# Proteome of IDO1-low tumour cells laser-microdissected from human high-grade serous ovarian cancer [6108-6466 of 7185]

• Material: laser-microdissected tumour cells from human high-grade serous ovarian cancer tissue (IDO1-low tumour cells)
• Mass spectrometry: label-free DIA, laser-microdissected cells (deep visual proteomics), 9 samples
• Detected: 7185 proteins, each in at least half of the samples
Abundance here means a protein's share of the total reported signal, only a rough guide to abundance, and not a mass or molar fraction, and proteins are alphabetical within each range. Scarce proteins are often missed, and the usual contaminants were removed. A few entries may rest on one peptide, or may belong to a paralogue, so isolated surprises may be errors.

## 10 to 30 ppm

| symbol | description |
| --- | --- |
| ACOT11 | Acyl-coenzyme A thioesterase 11 |
| ACOX2 | Peroxisomal acyl-coenzyme A oxidase 2 |
| ACP6 | Lysophosphatidic acid phosphatase type 6 |
| ACSL5 | Long-chain-fatty-acid--CoA ligase 5 |
| ADAT3 | Probable inactive tRNA-specific adenosine deaminase-like protein 3 |
| AGPAT4 | 1-acyl-sn-glycerol-3-phosphate acyltransferase delta |
| ALDH3A1 | Aldehyde dehydrogenase, dimeric NADP-preferring |
| ALS2 | Alsin |
| AMOT | Angiomotin |
| ANKRD52 | Serine/threonine-protein phosphatase 6 regulatory ankyrin repeat subunit C |
| AP1S2 | AP-1 complex subunit sigma-2 |
| APOA2 | Apolipoprotein A-II |
| APOC2 | Apolipoprotein C-II |
| APOL3 | Apolipoprotein L3 |
| APTX | Aprataxin |
| ARAP3 | Arf-GAP with Rho-GAP domain, ANK repeat and PH domain-containing protein 3 |
| ARFGAP3 | ADP-ribosylation factor GTPase-activating protein 3 |
| ARHGAP25 | Rho GTPase-activating protein 25 |
| ARHGAP31 | Rho GTPase-activating protein 31 |
| ARHGAP32 | Rho GTPase-activating protein 32 |
| ARRDC1 | Arrestin domain-containing protein 1 |
| B4GAT1 | Beta-1,4-glucuronyltransferase 1 |
| BAG4 | BAG family molecular chaperone regulator 4 |
| BBS1 | BBSome complex member BBS1 |
| BET1 | BET1 homolog |
| BICRA | BRD4-interacting chromatin-remodeling complex-associated protein |
| BLOC1S5 | Biogenesis of lysosome-related organelles complex 1 subunit 5 |
| BLOC1S6 | Biogenesis of lysosome-related organelles complex 1 subunit 6 |
| BOD1L2 | Biorientation of chromosomes in cell division protein 1-like 2 |
| BRMS1 | Breast cancer metastasis-suppressor 1 |
| BTN2A1 | Butyrophilin subfamily 2 member A1 |
| C1QC | Complement C1q subcomponent subunit C |
| C1RL | Complement C1r subcomponent-like protein |
| C5 | Complement C5 |
| C6orf89 | Bombesin receptor-activated protein C6orf89 |
| C8G | Complement component C8 gamma chain |
| CAB39L | Calcium-binding protein 39-like |
| CASC3 | Protein CASC3 |
| CASKIN2 | Caskin-2 |
| CCDC91 | Coiled-coil domain-containing protein 91 |
| CCNY | Cyclin-Y |
| CD276 | CD276 antigen |
| CDAN1 | Codanin-1 |
| CDK19 | Cyclin-dependent kinase 19 |
| CDK5RAP2 | CDK5 regulatory subunit-associated protein 2 |
| CERS6 | Ceramide synthase 6 |
| CES1 | Liver carboxylesterase 1 |
| CHCHD5 | Coiled-coil-helix-coiled-coil-helix domain-containing protein 5 |
| CHD1 | Chromodomain-helicase-DNA-binding protein 1 |
| CKS1B | Cyclin-dependent kinases regulatory subunit 1 |
| CLEC11A | C-type lectin domain family 11 member A |
| CLK4 | Dual specificity protein kinase CLK4 |
| COX19 | Cytochrome c oxidase assembly protein COX19 |
| CRACDL | CRACD-like protein |
| CRELD2 | Protein disulfide isomerase CRELD2 |
| CREM | cAMP-responsive element modulator |
| CRTC2 | CREB-regulated transcription coactivator 2 |
| CSPG4 | Chondroitin sulfate proteoglycan 4 |
| CYP1B1 | Cytochrome P450 1B1 |
| DCN | Decorin |
| DCTN6 | Dynactin subunit 6 |
| DDB2 | DNA damage-binding protein 2 |
| DDX55 | ATP-dependent RNA helicase DDX55 |
| DICER1 | Endoribonuclease Dicer |
| DMD | Dystrophin |
| DMTN | Dematin |
| DNAJC21 | DnaJ homolog subfamily C member 21 |
| DNALI1 | Axonemal dynein light intermediate polypeptide 1 |
| DNM1 | Dynamin-1 |
| DPAGT1 | UDP-N-acetylglucosamine--dolichyl-phosphate N-acetylglucosaminephosphotransferase |
| DUS1L | tRNA-dihydrouridine(16/17) synthase [NAD(P)(+)]-like |
| EFEMP1 | EGF-containing fibulin-like extracellular matrix protein 1 |
| ELAPOR1 | Endosome/lysosome-associated apoptosis and autophagy regulator 1 |
| ELP6 | Elongator complex protein 6 |
| EMC9 | ER membrane protein complex subunit 9 |
| EPB41L4B | Band 4.1-like protein 4B |
| EXT1 | Exostosin-1 |
| FAM171A1 | Protein FAM171A1 |
| FAM3A | Protein FAM3A |
| FAM76B | Protein FAM76B |
| FAM89B | Leucine repeat adapter protein 25 |
| FARP2 | FERM, ARHGEF and pleckstrin domain-containing protein 2 |
| FBXL19 | F-box/LRR-repeat protein 19 |
| FBXO11 | F-box only protein 11 |
| FBXO42 | F-box only protein 42 |
| FCHSD2 | F-BAR and double SH3 domains protein 2 |
| FDX2 | Ferredoxin-2, mitochondrial |
| FGFR1 | Fibroblast growth factor receptor 1 |
| FHIP1A | FHF complex subunit HOOK-interacting protein 1A |
| FOSL2 | Fos-related antigen 2 |
| FSTL1 | Follistatin-related protein 1 |
| GDPGP1 | GDP-D-glucose phosphorylase 1 |
| GPAT3 | Glycerol-3-phosphate acyltransferase 3 |
| GPRC5B | G-protein coupled receptor family C group 5 member B |
| GTF2E2 | Transcription initiation factor IIE subunit beta |
| GTF2H1 | General transcription factor IIH subunit 1 |
| GTPBP2 | GTP-binding protein 2 |
| GUCY1B1 | Guanylate cyclase soluble subunit beta-1 |
| HJURP | Holliday junction recognition protein |
| HSD17B7 | 3-keto-steroid reductase/17-beta-hydroxysteroid dehydrogenase 7 |
| HYI | Putative hydroxypyruvate isomerase |
| IFI44 | Interferon-induced protein 44 |
| IGHV3-49 | Immunoglobulin heavy variable 3-49 |
| IGSF3 | Immunoglobulin superfamily member 3 |
| IKBKG | NF-kappa-B essential modulator |
| INPP5F | Phosphatidylinositide phosphatase SAC2 |
| ITGA2 | Integrin alpha-2 |
| JMJD8 | JmjC domain-containing protein 8 |
| KAT6A | Histone acetyltransferase KAT6A |
| KATNA1 | Katanin p60 ATPase-containing subunit A1 |
| KATNB1 | Katanin p80 WD40 repeat-containing subunit B1 |
| KDM4A | Lysine-specific demethylase 4A |
| KLHDC3 | Kelch domain-containing protein 3 |
| KRIT1 | Krev interaction trapped protein 1 |
| KSR1 | Kinase suppressor of Ras 1 |
| LBH | Protein LBH |
| LIPA | Lysosomal acid lipase/cholesteryl ester hydrolase |
| LMTK2 | Serine/threonine-protein kinase LMTK2 |
| LRCH4 | Leucine-rich repeat and calponin homology domain-containing protein 4 |
| LRRC1 | Leucine-rich repeat-containing protein 1 |
| LRRC8A | Volume-regulated anion channel subunit LRRC8A |
| LYRM1 | LYR motif-containing protein 1 |
| M6PR | Cation-dependent mannose-6-phosphate receptor |
| MACO1 | Macoilin |
| MAP2K1 | Dual specificity mitogen-activated protein kinase kinase 1 |
| MARCHF6 | E3 ubiquitin-protein ligase MARCHF6 |
| MB | Myoglobin |
| MCL1 | Induced myeloid leukemia cell differentiation protein Mcl-1 |
| MICU2 | Calcium uptake protein 2, mitochondrial |
| MINDY3 | Ubiquitin carboxyl-terminal hydrolase MINDY-3 |
| MNT | Max-binding protein MNT |
| MOB3C | MOB kinase activator 3C |
| MPP1 | 55 kDa erythrocyte membrane protein |
| MRPL52 | Large ribosomal subunit protein mL52 |
| MRPS14 | Small ribosomal subunit protein uS14m |
| MSANTD2 | Myb/SANT-like DNA-binding domain-containing protein 2 |
| MSRB2 | Methionine-R-sulfoxide reductase B2, mitochondrial |
| MT-CO1 | Cytochrome c oxidase subunit 1 |
| MTHFSD | Methenyltetrahydrofolate synthase domain-containing protein |
| MTMR1 | Phosphatidylinositol-3-phosphate phosphatase MTMR1 |
| MTMR12 | Myotubularin-related protein 12 |
| MYO19 | Unconventional myosin-XIX |
| MYO5A | Unconventional myosin-Va |
| NBEAL2 | Neurobeachin-like protein 2 |
| NCOA1 | Nuclear receptor coactivator 1 |
| NDC80 | Kinetochore protein NDC80 homolog |
| NECTIN1 | Nectin-1 |
| NEK1 | Serine/threonine-protein kinase Nek1 |
| NME6 | Nucleoside diphosphate kinase 6 |
| NMES1 | Normal mucosa of esophagus-specific gene 1 protein |
| NMT2 | Glycylpeptide N-tetradecanoyltransferase 2 |
| NOB1 | RNA-binding protein NOB1 |
| NPAS3 | Neuronal PAS domain-containing protein 3 |
| NPR1 | Atrial natriuretic peptide receptor 1 |
| NR2F1 | COUP transcription factor 1 |
| NRBF2 | Nuclear receptor-binding factor 2 |
| NSD1 | Histone-lysine N-methyltransferase, H3 lysine-36 specific |
| NSMCE2 | E3 SUMO-protein ligase NSE2 |
| OGFOD3 | 2-oxoglutarate and iron-dependent oxygenase domain-containing protein 3 |
| P3H4 | Endoplasmic reticulum protein SC65 |
| PACSIN1 | Protein kinase C and casein kinase substrate in neurons protein 1 |
| PAFAH2 | Platelet-activating factor acetylhydrolase 2, cytoplasmic |
| PALS1 | Protein PALS1 |
| PANK1 | Pantothenate kinase 1 |
| PARD3B | Partitioning defective 3 homolog B |
| PEG10 | Retrotransposon-derived protein PEG10 |
| PEX3 | Peroxisomal biogenesis factor 3 |
| PHLDA3 | Pleckstrin homology-like domain family A member 3 |
| PI4K2B | Phosphatidylinositol 4-kinase type 2-beta |
| PIAS3 | E3 SUMO-protein ligase PIAS3 |
| PIK3CA | Phosphatidylinositol 4,5-bisphosphate 3-kinase catalytic subunit alpha isoform |
| PIP4K2B | Phosphatidylinositol 5-phosphate 4-kinase type-2 beta |
| PNMT | Phenylethanolamine N-methyltransferase |
| POLE4 | DNA polymerase epsilon subunit 4 |
| POLR3K | DNA-directed RNA polymerase III subunit RPC10 |
| PRAME | Melanoma antigen preferentially expressed in tumors |
| PREPL | Prolyl endopeptidase-like |
| PRKX | cAMP-dependent protein kinase catalytic subunit PRKX |
| PTPRE | Receptor-type tyrosine-protein phosphatase epsilon |
| PYROXD2 | Pyridine nucleotide-disulfide oxidoreductase domain-containing protein 2 |
| RAD1 | Cell cycle checkpoint protein RAD1 |
| RALGAPA1 | Ral GTPase-activating protein subunit alpha-1 |
| RB1CC1 | RB1-inducible coiled-coil protein 1 |
| RFXAP | Regulatory factor X-associated protein |
| RGL3 | Ral guanine nucleotide dissociation stimulator-like 3 |
| RIN1 | Ras and Rab interactor 1 |
| RNF114 | E3 ubiquitin-protein ligase RNF114 |
| SCARA3 | Scavenger receptor class A member 3 |
| SCRN3 | Secernin-3 |
| SCYL3 | Protein-associating with the carboxyl-terminal domain of ezrin |
| SDF2 | Stromal cell-derived factor 2 |
| SECISBP2L | Selenocysteine insertion sequence-binding protein 2-like |
| SIK3 | Serine/threonine-protein kinase SIK3 |
| SLC12A4 | Solute carrier family 12 member 4 |
| SLC25A14 | Brain mitochondrial carrier protein 1 |
| SLC25A19 | Mitochondrial thiamine pyrophosphate carrier |
| SLC25A40 | Mitochondrial glutathione transporter SLC25A40 |
| SLC35B3 | Adenosine 3'-phospho 5'-phosphosulfate transporter 2 |
| SLC35C2 | Solute carrier family 35 member C2 |
| SLC43A3 | Equilibrative nucleobase transporter 1 |
| SLCO3A1 | Solute carrier organic anion transporter family member 3A1 |
| SMIM7 | Small integral membrane protein 7 |
| SMPD3 | Sphingomyelin phosphodiesterase 3 |
| SMYD2 | N-lysine methyltransferase SMYD2 |
| SNTA1 | Alpha-1-syntrophin |
| SNX7 | Sorting nexin-7 |
| SOX9 | Transcription factor SOX-9 |
| SP140L | Nuclear body protein SP140-like protein |
| SRR | Serine racemase |
| STAT5B | Signal transducer and activator of transcription 5B |
| TADA1 | Transcriptional adapter 1 |
| TATDN3 | Deoxyribonuclease TATDN3 |
| TC2N | Tandem C2 domains nuclear protein |
| TFPT | TCF3 fusion partner |
| TGFB1I1 | Transforming growth factor beta-1-induced transcript 1 protein |
| THEM4 | Acyl-coenzyme A thioesterase THEM4 |
| TLK2 | Serine/threonine-protein kinase tousled-like 2 |
| TMBIM6 | Bax inhibitor 1 |
| TMEM102 | Transmembrane protein 102 |
| TMEM131 | Transmembrane protein 131 |
| TMEM168 | Transmembrane protein 168 |
| TMEM35B | Transmembrane protein 35B |
| TOMM7 | Mitochondrial import receptor subunit TOM7 homolog |
| TOPBP1 | DNA topoisomerase 2-binding protein 1 |
| TPPP | Tubulin polymerization-promoting protein |
| TRAPPC12 | Trafficking protein particle complex subunit 12 |
| TRAPPC13 | Trafficking protein particle complex subunit 13 |
| TSC22D3 | TSC22 domain family protein 3 |
| TSR2 | Pre-rRNA-processing protein TSR2 homolog |
| TTC33 | Tetratricopeptide repeat protein 33 |
| TWNK | Twinkle mtDNA helicase |
| TXN2 | Thioredoxin, mitochondrial |
| UBE2E3 | Ubiquitin-conjugating enzyme E2 E3 |
| UBE2S | Ubiquitin-conjugating enzyme E2 S |
| UBL3 | Ubiquitin-like protein 3 |
| UBXN2B | UBX domain-containing protein 2B |
| USP1 | Ubiquitin carboxyl-terminal hydrolase 1 |
| UXS1 | UDP-glucuronic acid decarboxylase 1 |
| VWA3B | von Willebrand factor A domain-containing protein 3B |
| WDR35 | WD repeat-containing protein 35 |
| WDR6 | tRNA (34-2'-O)-methyltransferase regulator WDR6 |
| WRAP73 | WD repeat-containing protein WRAP73 |
| XPNPEP3 | Xaa-Pro aminopeptidase 3 |
| ZBTB1 | Zinc finger and BTB domain-containing protein 1 |
| ZBTB33 | Transcriptional regulator Kaiso |
| ZFC3H1 | Zinc finger C3H1 domain-containing protein |
| ZFYVE16 | Zinc finger FYVE domain-containing protein 16 |
| ZNF14 | Zinc finger protein 14 |
| ZNF48 | Zinc finger protein 48 |
| ZNF609 | Zinc finger protein 609 |
| ZNF800 | Zinc finger protein 800 |
| ZNF827 | Zinc finger protein 827 |
| ZNHIT6 | Box C/D snoRNA protein 1 |

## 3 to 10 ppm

| symbol | protein |
| --- | --- |
| AMACR | Alpha-methylacyl-CoA racemase |
| APOBEC3B | DNA dC->dU-editing enzyme APOBEC-3B |
| ARNT | Aryl hydrocarbon receptor nuclear translocator |
| ATP6V0A4 | V-type proton ATPase 116 kDa subunit a 4 |
| B4GALT7 | Beta-1,4-galactosyltransferase 7 |
| BTBD2 | BTB/POZ domain-containing protein 2 |
| C19orf47 | Uncharacterized protein C19orf47 |
| CABIN1 | Calcineurin-binding protein cabin-1 |
| CALCOCO1 | Calcium-binding and coiled-coil domain-containing protein 1 |
| CCDC88C | Protein Daple |
| CCNE1 | G1/S-specific cyclin-E1 |
| CEP76 | Centrosomal protein of 76 kDa |
| CHKA | Choline kinase alpha |
| CHM | Rab proteins geranylgeranyltransferase component A 1 |
| CTIF | CBP80/20-dependent translation initiation factor |
| CYB561 | Transmembrane ascorbate-dependent reductase CYB561 |
| CYP4F11 | Cytochrome P450 4F11 |
| DCAF15 | DDB1- and CUL4-associated factor 15 |
| DNAAF2 | Protein kintoun |
| DNAH14 | Dynein axonemal heavy chain 14 |
| EFEMP2 | EGF-containing fibulin-like extracellular matrix protein 2 |
| EIF4EBP2 | Eukaryotic translation initiation factor 4E-binding protein 2 |
| ERO1B | ERO1-like protein beta |
| ESRRA | Steroid hormone receptor ERR1 |
| EXOC6 | Exocyst complex component 6 |
| FADS2 | Acyl-CoA 6-desaturase |
| FADS3 | Fatty acid desaturase 3 |
| FAM111A | Serine protease FAM111A |
| FASTKD1 | FAST kinase domain-containing protein 1, mitochondrial |
| FBLN2 | Fibulin-2 |
| FBXO17 | F-box only protein 17 |
| FCHO2 | F-BAR domain only protein 2 |
| FIZ1 | Flt3-interacting zinc finger protein 1 |
| FOXJ3 | Forkhead box protein J3 |
| FPGS | Folylpolyglutamate synthase, mitochondrial |
| GDAP2 | Ganglioside-induced differentiation-associated protein 2 |
| GNGT2/GNG11/GNGT1 | Guanine nucleotide-binding protein G(I)/G(S)/G(O) subunit gamma-T2 |
| GPX3 | Glutathione peroxidase 3 |
| GRAMD2B | GRAM domain-containing protein 2B |
| GSE1 | Genetic suppressor element 1 |
| HGSNAT | Heparan-alpha-glucosaminide N-acetyltransferase |
| HLA-DMA | HLA class II histocompatibility antigen, DM alpha chain |
| HMGXB4 | HMG domain-containing protein 4 |
| HPS5 | BLOC-2 complex member HPS5 |
| ING4 | Inhibitor of growth protein 4 |
| INPP5D | Phosphatidylinositol 3,4,5-trisphosphate 5-phosphatase 1 |
| IP6K1 | Inositol hexakisphosphate kinase 1 |
| IRS1 | Insulin receptor substrate 1 |
| IVL | Involucrin |
| LRRC8D | Volume-regulated anion channel subunit LRRC8D |
| MAP4K4 | Mitogen-activated protein kinase kinase kinase kinase 4 |
| MAPK8 | Mitogen-activated protein kinase 8 |
| METTL2B | tRNA N(3)-cytidine methyltransferase METTL2B |
| MFSD5 | Molybdate-anion transporter |
| MLLT6 | Protein AF-17 |
| MLST8 | Target of rapamycin complex subunit LST8 |
| MYO1G | Unconventional myosin-Ig |
| NAA40 | N-alpha-acetyltransferase 40 |
| NCF2 | Neutrophil cytosol factor 2 |
| NCS1 | Neuronal calcium sensor 1 |
| NEO1 | Neogenin |
| NFATC2 | Nuclear factor of activated T-cells, cytoplasmic 2 |
| NTF3 | Neurotrophin-3 |
| NXF3 | Nuclear RNA export factor 3 |
| NYNRIN | Protein NYNRIN |
| OSBP2 | Oxysterol-binding protein 2 |
| OSBPL10 | Oxysterol-binding protein-related protein 10 |
| OSBPL2 | Oxysterol-binding protein-related protein 2 |
| PARVG | Gamma-parvin |
| PCDH17 | Protocadherin-17 |
| PET100 | Protein PET100 homolog, mitochondrial |
| PFKFB3 | 6-phosphofructo-2-kinase/fructose-2,6-bisphosphatase 3 |
| PGAP2 | Acyltransferase PGAP2 |
| PLA2G15 | Lysosomal phospholipase A and acyltransferase |
| PLA2G6 | 85/88 kDa calcium-independent phospholipase A2 |
| PRMT9 | Protein arginine N-methyltransferase 9 |
| PROM2 | Prominin-2 |
| PTEN | Phosphatidylinositol 3,4,5-trisphosphate 3-phosphatase and dual-specificity protein phosphatase PTEN |
| REEP6 | Receptor expression-enhancing protein 6 |
| RFTN1 | Raftlin |
| RGL2 | Ral guanine nucleotide dissociation stimulator-like 2 |
| RGN | Regucalcin |
| RRN3 | RNA polymerase I-specific transcription initiation factor RRN3 |
| SCAP | Sterol regulatory element-binding protein cleavage-activating protein |
| SCAPER | S phase cyclin A-associated protein in the endoplasmic reticulum |
| SDHD | Succinate dehydrogenase [ubiquinone] cytochrome b small subunit, mitochondrial |
| SESTD1 | SEC14 domain and spectrin repeat-containing protein 1 |
| SIPA1 | Signal-induced proliferation-associated protein 1 |
| SIX4 | Homeobox protein SIX4 |
| SKP2 | S-phase kinase-associated protein 2 |
| SLC2A3 | Solute carrier family 2, facilitated glucose transporter member 3 |
| SSNA1 | Microtubule nucleation factor SSNA1 |
| STK35 | Serine/threonine-protein kinase 35 |
| TAB3 | TGF-beta-activated kinase 1 and MAP3K7-binding protein 3 |
| TAOK2 | Serine/threonine-protein kinase TAO2 |
| TNS2 | Tensin-2 |
| TOP3B | DNA topoisomerase 3-beta-1 |
| TSC2 | Tuberin |
| TXNDC15 | Thioredoxin domain-containing protein 15 |
| UBE2A | Ubiquitin-conjugating enzyme E2 A |
| VPS37C | Vacuolar protein sorting-associated protein 37C |
| WDR25 | WD repeat-containing protein 25 |
| YJU2B | Probable splicing factor YJU2B |
| YTHDF1 | YTH domain-containing family protein 1 |
| ZFYVE26 | Zinc finger FYVE domain-containing protein 26 |
| ZKSCAN3 | Zinc finger protein with KRAB and SCAN domains 3 |